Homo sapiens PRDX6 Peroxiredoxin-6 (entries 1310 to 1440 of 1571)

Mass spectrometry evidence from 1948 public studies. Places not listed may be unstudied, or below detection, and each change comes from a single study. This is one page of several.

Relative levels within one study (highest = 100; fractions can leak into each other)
- MIA PaCa-2 cells 100, PL45 cells 57, AsPC-1 cells 49, Hs 766T cells 46
- medial ganglionic eminence 100, lateral ganglionic eminence 94, dorsal subventricular zone 85, cerebellar cortex 64, down to cerebral cortex 31
- Caco-2 cells membranes 100, PNT2 cells membranes 13
- fractions of trophectoderm stem cells: extracellular vesicles 100, whole 56, nanovesicles 3
- SK-N-AS cells 100, HEK293T cells 59, CAL-33 cells 36, Jurkat cells 20
- adipocytes 100, white adipose tissue 90, stromal vascular fraction 30
- HuH-1 cells 100, Hep3B cells 73, SNU-387 cells 63, HepG2 cells 59, down to HLE cells 19
- K562 cells 100, A431 cells 71, SK-MEL-2 cells 54, NCI-H2030 cells 54, down to Jurkat cells 21
- SW1990 cells 100, MIA PaCa-2 cells 59, Panc 10.05 cells 47, AsPC-1 cells 36, down to PANC-1 cells 14
- HuH-1 cells 100, Hep3B cells 73, SNU-387 cells 62, HepG2 cells 59, down to HLE cells 19
- astrocytes 100, GIN8 cells 65, GIN31 cells 48, GIN28 cells 44
- OVSAHO cells 100, KURAMOCHI cells 84, NIH:OVCAR-3 cells 43, IGROV1 cells 39, down to CaOV3 cells 21
- red blood cells 100, reticulocytes 45, bone marrow reticulocytes 34
- fractions of neural stem cells: cytosol 100, whole 76, nucleus 32
- K562 cells 100, NOMO-1 cells 39, MOLM-16 cells 36
- MCF10A cells 100, MDA-MB-231 cells 64, BT-549 cells 47
- fractions of HEK293T cells: whole 100, microsomes 86, REEP5-positive ER membrane vesicles 43
- fractions of HEK293T cells: whole 100, microsomes 71, SEC61b-positive ER membrane vesicles 35
- fractions of aorta: whole extract 100, anion exchange early peak 43, anion exchange late peak 38
- fractions of aorta: whole extract 100, heparin cation exchange peak 43, anion exchange late peak 33

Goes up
- 3D intestinal tissue model of human colon | Entamoeba histolytica infection vs uninfected | 2.2× (n=3)
- human A549 lung adenocarcinoma cells | dexamethasone (1 µM, 48 h) vs untreated | 1.6× (n=4)
- albumin-depleted amniotic fluid from pregnant women | about 31-33 weeks vs about 20 weeks of gestation | 1.6× (n=7)
- blood plasma fractions of elderly patients after depletion of abundant proteins | activated platelet-rich plasma vs platelet-poor plasma | 31× (n=32)
- large extracellular vesicles isolated from blood plasma of healthy adults | 7 days storage vs immediate processing, citrate tube | 3.1× (n=3)
- serum of patients undergoing elective major surgery | end of surgery vs before surgery | 4× (n=20)
- brain tissue from human donors | c9+FTLD-TDP vs healthy control | 1.9× (n=10)
- human Calu-3 cells | SARS-CoV-2 infection (24 h) vs mock | 2.5× (n=3)
- cerebrospinal fluid from human donors | 0.1% blood spike-in vs no blood | 12× (n=4)
- cerebrospinal fluid from human donors | 1% blood spike-in vs no blood | 59× (n=4)
- cerebrospinal fluid from human patients | subarachnoid hemorrhage vs control | 2.7× (n=4)
- conditioned basal media from primary human coronary artery smooth muscle cells | wild-type anastellin (30 µM, 24 h) vs untreated | 1.7× (n=3)
- human neocortex-derived neuroepithelial stem cell cultures | 30 days of differentiation vs undifferentiated stem cells | 1.7× (n=3)
- human neocortex-derived neuroepithelial stem cell cultures | 60 days of differentiation vs undifferentiated stem cells | 1.8× (n=3)
- human neocortex-derived neuroepithelial stem cell cultures | 90 days of differentiation vs undifferentiated stem cells | 2.2× (n=3)
- human neocortex-derived neuroepithelial stem cell cultures | 120 days of differentiation vs undifferentiated stem cells | 3.7× (n=2)
- adipocytes differentiated in culture from stromal vascular fraction cells of human subcutaneous adipose tissue | rosiglitazone vs solvent control | 2.2× (n=7)
- embryoid bodies differentiated from human H9 embryonic stem cells vs human H9 embryonic stem cells | embryoid body differentiation vs undifferentiated stem cells | 1.7× (n=3)
- FACS-sorted erythroid cells from in vitro differentiation of human CD34+ hematopoietic stem and progenitor cells | polychromatophilic stage vs late basophilic stage | 1.6× (n=4)
- FACS-sorted erythroid cells from in vitro differentiation of human CD34+ hematopoietic stem and progenitor cells | orthochromatic stage vs polychromatophilic stage | 1.7× (n=4)
- frontal cortex tissue homogenates from human donors | cerebral amyloid angiopathy vs non-demented controls (Braak 0-3) | 1.7× (n=5)
- synaptosomes from postmortem human frontal cortex | C9ORF72 frontotemporal dementia vs control | 1.9× (n=10)
- patient-derived GNS166 glioma stem cells cultured as adherent neural stem cell cultures | 5 µM FRB44 vs untreated | 1.5× (n=4)
- patient-derived GNS166 glioma stem cells cultured as adherent neural stem cell cultures | 5 µM FRB56 vs untreated | 1.6× (n=4)
- human H1944 lung adenocarcinoma cells grown after hormone deprivation | hydrocortisone (2.75 µM, 48 h) vs vehicle | 1.7× (n=3)
- human HAP1 cells | IFNα2a vs untreated, in USP18 knockout | 1.7× (n=3)
- crude chromatin fraction of human HEK293 cells | heat shock vs control | 3.4× (n=3)
- crude chromatin fraction of human HEK293 cells | heat shock followed by recovery vs control | 3.6× (n=3)
- human HEK293T cells | MG132 vs DMSO in cysteine-free medium | 1.7× (n=4)
- CD34-positive hematopoietic stem cells from mobilized peripheral blood of healthy donors, expanded in vitro | 14 days on 3D PDMS scaffolds vs day 0 | 1.8× (n=4)
- culture medium of differentiated human HepaRG cells | 10 µM tebufenpyrad (24 h) vs DMSO solvent control | 1.6× (n=3)
- human induced pluripotent stem cells undergoing hepatogenic differentiation | day 12 of hepatogenic differentiation vs day 0 undifferentiated | 1.7× (n=4)
- human induced pluripotent stem cells undergoing hepatogenic differentiation | day 12 of HC3X differentiation vs day 0 undifferentiated | 2.6× (n=4)
- human induced pluripotent stem cells undergoing hepatogenic differentiation | day 20 of HC3X differentiation vs day 0 undifferentiated | 2.6× (n=4)
- hepatic progenitor cells (day 9 of differentiation) derived from human embryonic stem cells | HNF4A DNA-binding domain deletion vs wild type, at day 9 | 1.5× (n=4)
- hepatic progenitor cells (day 9 of differentiation) derived from human embryonic stem cells | HNF4A SUMO consensus motif mutant (K365R, D367A) vs wild type, at day 9 | 2× (n=4)
- human embryonic stem cell-derived skeletal muscle myotubes (GENEA016 line) differentiated in culture | follistatin vs untreated | 1.5× (n=3)
- human hTERT RPE-1 retinal pigment epithelial cells | ionizing radiation-induced senescence vs proliferating cells | 3× (n=4)
- human imBMEP-A immortalized bone marrow erythroid progenitor cells | day 7 vs day 0 of differentiation | 2.3× (n=8)
- NP-40-insoluble fraction of human IMR90 lung fibroblasts | replicative senescent vs proliferative | 1.5× (n=4)
- proliferative early-passage human IMR90 lung fibroblasts | Inflachromene (5 days) vs untreated | 2.5× (n=3)
- proliferative early-passage human IMR90 lung fibroblasts | serum starvation (0.01% FBS, 1 day) vs complete medium | 2× (n=3)
- human induced pluripotent stem cells 201B7 vs human dermal fibroblasts HDF1388 in culture | iPSC 201B7 vs parental dermal fibroblasts | 2.1× (n=3)
- human K029A melanoma cells | chronic BRAF-inhibitor resistant vs parental, both DMSO-treated | 1.7× (n=3)
- human K562 cells with SNORD127 gene inactivated | PMA vs untreated, in SNORD127-inactivated cells | 1.8× (n=3)
- lysosomes isolated by Lyso-IP from human K562 CRISPRi cells (total lysosomal extract) | ATP6V1E1 knockdown vs non-targeting control | 1.7× (n=3)
- human KKU-100 cholangiocarcinoma cells | 25 µM rosiglitazone (72 h) vs untreated | 1.6× (n=3)
- immortalized human KM155C25 skeletal muscle satellite cells | differentiation day 4 (96 h) vs proliferating myoblasts (day -1) | 1.6× (n=3)
- membrane proteins from human lung adenocarcinoma cell lines | CL1-5 cell line vs CL1-0 cell line | 1.8× (n=3)
- human MDA-MB-231 breast cancer cells | palbociclib (7 days) vs DMSO, in serum-containing medium | 1.8× (n=2)
- human MDA-MB-231 breast cancer cells | palbociclib (7 days) vs DMSO, serum-free medium for the last 24 h | 1.8× (n=3)
- serum-free culture medium of human MDA-MB-231 breast cancer cells | palbociclib (7 days) vs DMSO | 2.2× (n=3)
- human MO3.13 oligodendroglial cell line | PMA (96 h) vs untreated | 2.8× (n=3)
- human MO3.13 oligodendroglial cell line | PMA vs untreated | 2.3× (n=3)
- human MRC-5 lung fibroblast cells | baicalein vs control, both stimulated with TGF-β1 | 1.5× (n=3)
- monocyte-derived myeloid cells from healthy human blood donors | CAF-induced MDSC vs immature dendritic cells | 1.9× (n=3)
- primary human myotubes differentiated in culture from skeletal muscle myoblasts in serum-free medium | day 10 vs day 1 of differentiation, with IGF1 | 1.8× (n=4)
- human PC3 prostate cancer cells vs human RWPE-1 benign prostate epithelial cells | PC3 prostate cancer cells vs benign RWPE-1 cells, both in MEM | 1.9× (n=3)
- prostate tissue from men after radical prostatectomy | prostate cancer (all five grades pooled) vs benign prostatic hyperplasia | 1.9× (n=5)
- human erythrocytes isolated from peripheral blood vs human circulating reticulocytes isolated from peripheral blood | erythrocytes vs circulating reticulocytes | 2.2× (n=4)
- human RPE1 cells arrested in G1 with palbociclib | palbociclib 6 days vs 2 days | 1.4× (n=3)
- human RPE1 cells arrested in G1 with palbociclib | palbociclib alone (enlarged) vs palbociclib plus Torin1 for 6 days | 1.5× (n=3)
- human RPE1 cells arrested in G1 with palbociclib | enlarged cells vs contact-inhibited cells, both in palbociclib for 6 days | 1.3× (n=3)
- formalin-fixed paraffin-embedded soft tissue sarcoma tumours from patients | leiomyosarcoma vs undifferentiated pleomorphic sarcoma | 2× (n=10)
- sonicate fluid from arthroplasty components removed at revision surgery from people | periprosthetic joint infection vs non-infectious arthroplasty failure | 1.7× (n=24)
- postoperative abdominal drain fluid from patients after pancreatic surgery | postoperative leakage vs no leakage, day 1 after surgery | 2.1× (n=14)
- postoperative abdominal drain fluid from patients after pancreatic surgery | postoperative leakage vs no leakage, day 3 after surgery | 1.7× (n=14)
- laser-microdissected grey matter of temporal cortex from human post-mortem brain | semantic dementia vs non-demented controls | 3.8× (n=22)
- post-mortem middle temporal lobe grey matter from human donors | early-onset Alzheimer's disease vs age-matched cognitively unimpaired younger controls | 4.6× (n=11)
- post-mortem middle temporal lobe grey matter from human donors | late-onset Alzheimer's disease vs age-matched cognitively unimpaired older controls | 1.9× (n=31)
- tissue-engineered human veins | reconditioning with whole blood vs decellularized | 5.9× (n=15)
- human WERI-RB1 retinoblastoma cells | etoposide-resistant WERI-ETOR vs parental WERI-RB1 | 2× (n=5)
- human WI-38 fibroblasts made senescent by etoposide treatment | RAD23B siRNA vs non-targeting control siRNA, in etoposide-induced senescent cells | 1.4× (n=4)

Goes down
- human A549 lung carcinoma cells | PRDX6 knockdown vs control siRNA | 5.7× (n=3)
- human A549 lung carcinoma cells | PRDX6 knockdown vs control siRNA, both with 4 Gy ionizing radiation | 5.7× (n=3)
- primary B cells isolated from human peripheral blood and cultured | EBV infection (4 days) vs uninfected | 1.3× (n=3)
- primary B cells isolated from human peripheral blood and cultured | EBV infection (7 days) vs uninfected | 1.4× (n=3)
- primary B cells isolated from human peripheral blood and cultured | EBV infection (14 days) vs uninfected | 1.4× (n=3)
- primary B cells isolated from human peripheral blood and cultured | EBV infection (28 days) vs uninfected | 1.4× (n=3)
- surgically resected breast tissue from patients with triple-negative breast cancer | triple-negative breast tumor vs matched adjacent non-tumor tissue | 1.7× (n=9)
- human BT-549 breast cancer cells vs human MCF-10A breast epithelial cells | BT-549 triple-negative breast cancer cells vs non-tumorigenic MCF-10A cells | 2.1× (n=9)
- brain microvessels isolated from post-mortem human cortex | development group (neonates and infants) vs children and adults | 2.6× (n=10)
- human cerebral organoids derived from stem cells | day 43 vs day 0 of differentiation | 1.3× (n=4)
- human cerebral organoids derived from stem cells | day 70 vs day 0 of differentiation | 1.4× (n=4)
- human cerebral organoids derived from stem cells | day 120 vs day 0 of differentiation | 1.4× (n=4)
- extracellular vesicles isolated from the interstitium of human colon tissue | colon tumour vs non-tumour mucosa | 1.6× (n=10)
- colon tissue from colorectal cancer patients | colorectal cancer tumor vs adjacent normal tissue | 1.7× (n=45)
- colorectal adenocarcinoma tissue of colorectal cancer patients vs colonic mucosa of colorectal cancer patients | colorectal adenocarcinoma vs matched benign colonic mucosa | 1.9× (n=15)
- cortical neurons differentiated from human induced pluripotent stem cells vs neural progenitor cells differentiated from human induced pluripotent stem cells | neurons vs neural progenitor cells | 2.1× (n=6)
- 10-week cortical organoids differentiated from human induced pluripotent stem cells vs human induced pluripotent stem cells (UCLiOO017-A-1 line) | cortical organoids (IDMA medium) vs undifferentiated iPSCs | 1.9× (n=3)
- 10-week cortical organoids differentiated from human induced pluripotent stem cells vs human induced pluripotent stem cells (UCLiOO017-A-1 line) | cortical organoids (BrainPhys medium) vs undifferentiated iPSCs | 3.1× (n=3)
- cultured human cells | STM METTL3 inhibitor vs DMSO | 1.4× (n=4)
- human neural stem cells differentiated in culture for 14 days vs human neural stem cells in culture | 14 days of differentiation (PBS) vs undifferentiated | 1.6× (n=3)
- microdissected parenchymal regions of pancreas from pancreatic ductal adenocarcinoma patients | neoplastic parenchyma vs histologically healthy acinar parenchyma | 1.8× (n=9)
- human HEK293T cells | 15 µM BI8626 (24 h) vs DMSO vehicle | 1.7× (n=4)
- human HFF-1 foreskin fibroblasts | HCMV infection (48 h) vs mock, in wild-type cells | 1.7× (n=4)
- human HFF-1 foreskin fibroblasts | HCMV infection (72 h) vs mock, in wild-type cells | 2× (n=4)
- human HFF-1 foreskin fibroblasts | HCMV infection (72 h) vs mock, in ZAP knockout cells | 1.9× (n=4)
- human HFFF-TERT fibroblasts | MG132 (from 2 h after infection) vs no MG132, in vaccinia virus infection at 12 h | 1.4× (n=3)
- ionizing radiation-induced senescent human hTERT RPE-1 cells | PRDX6 siRNA vs non-targeting siRNA, in senescent cells | 8× (n=8)
- human Huh7 hepatoma cells | MERS-CoV infection (24 h) vs mock | 1.4× (n=3)
- human hiPSC-derived Ngn2-induced neurons vs human hiPSCs | Ngn2-induced neurons (18 days) vs hiPSCs | 2.5× (n=2)
- H9 human embryonic stem cells differentiating into induced neurons by NGN2 induction | day 12 vs day 0 of neuronal differentiation | 1.3× (n=2)
- human iPSC-derived NGN2-induced glial-free excitatory neurons (igNeurons) differentiated from iPSCs | 9 days of differentiation vs undifferentiated iPSCs | 3.5× (n=3)
- human iPSC-derived NGN2-induced glial-free excitatory neurons (igNeurons) differentiated from iPSCs | day 40 neurons vs undifferentiated iPSCs | 3× (n=3)
- human iPSC-derived cells carrying doxycycline-inducible NGN2, cultured feeder-free | day 7 of neuronal induction vs undifferentiated iPSCs | 2.4× (n=3)
- human iPSC-derived cells carrying doxycycline-inducible NGN2, cultured feeder-free | day 14 of neuronal induction vs undifferentiated iPSCs | 3.8× (n=3)
- human KOLF2.1J iPSCs differentiated into neurons in culture | day 3 of neuronal differentiation vs undifferentiated iPSCs | 1.5× (n=5)
- human KOLF2.1J iPSCs differentiated into neurons in culture | day 7 of neuronal differentiation vs undifferentiated iPSCs | 2.6× (n=5)
- human KOLF2.1J iPSCs differentiated into neurons in culture | day 10 of neuronal differentiation vs undifferentiated iPSCs | 1.9× (n=5)
- human KOLF2.1J iPSCs differentiated into neurons in culture | day 14 of neuronal differentiation vs undifferentiated iPSCs | 2× (n=5); this study has 2 more such comparisons